**pgl-3, Guanyl-specific ribonuclease pgl-3 in Caenorhabditis elegans [G5EBV6]**

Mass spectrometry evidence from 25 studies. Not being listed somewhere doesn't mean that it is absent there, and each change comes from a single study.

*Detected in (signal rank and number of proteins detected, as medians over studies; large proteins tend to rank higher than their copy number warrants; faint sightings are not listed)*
gonad [no. 220 of 2500 (1 study)]
L4 larva [no. 650 of 6000 (1 study)]
whole animal [no. 740 of 4700 (4 studies, 610 to 1100)]
germline [no. 310 of 720 (1 study)]
whole organism [no. 830 of 4500 (5 studies, 580 to 1500)]
gravid adult [no. 760 of 3400 (1 study)]
whole body [no. 960 of 5100 (6 studies, 320 to 1900)]
embryo [no. 840 of 1900 (1 study)]
young adult [no. 1500 of 5200 (2 studies, 930 to 2000)]
adult worm [no. 1100 of 1900 (1 study)]

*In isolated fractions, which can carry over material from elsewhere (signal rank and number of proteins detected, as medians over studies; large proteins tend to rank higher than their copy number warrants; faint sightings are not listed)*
L4 larva, mitochondria [no. 320 of 5900 (1 study)]
whole animal, polysomes [no. 470 of 2900 (1 study)]
whole animal, insoluble fraction [no. 1100 of 3900 (1 study)]

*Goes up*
adult day 10 vs adult day 1 [single whole adult Caenorhabditis elegans worms]: 2× (n=10)
adult day 10 vs adult day 5 [single whole adult Caenorhabditis elegans worms]: 1.7× (n=10)
cisplatin (300 ug/ml, 6 h) vs untreated [1-day-old adult Caenorhabditis elegans wild-type worms]: 2× (n=4)
cisplatin (300 ug/ml, 6 h) vs untreated, in sek-1 mutants [1-day-old adult Caenorhabditis elegans sek-1 mutant worms]: 1.7× (n=4)

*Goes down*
L3 larvae (exiting dauer) vs dauer larvae [whole daf-2(e1370) mutant Caenorhabditis elegans larvae]: quantified only in dauer (n=3)
day 6 vs day 0, wild type [insoluble protein aggregates from Caenorhabditis elegans]: 3.2× (n=3)
added Sip1 vs no added chaperone [soluble fraction of lysate from non-synchronized hsp-17 deletion Caenorhabditis elegans heated at 37 °C]: 2.2× (n=4)
added Sip1 vs no added chaperone [insoluble fraction of lysate from non-synchronized hsp-17 deletion Caenorhabditis elegans heated at 37 °C]: 1.5× (n=4)
metformin (100 mM) vs untreated, in wild-type worms [whole wild-type Caenorhabditis elegans worms grown on E. coli]: 2× (n=3)

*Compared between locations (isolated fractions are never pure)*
gonad vs intestine, tissue pooled from five worms [Caenorhabditis elegans]: 24× higher (n=4)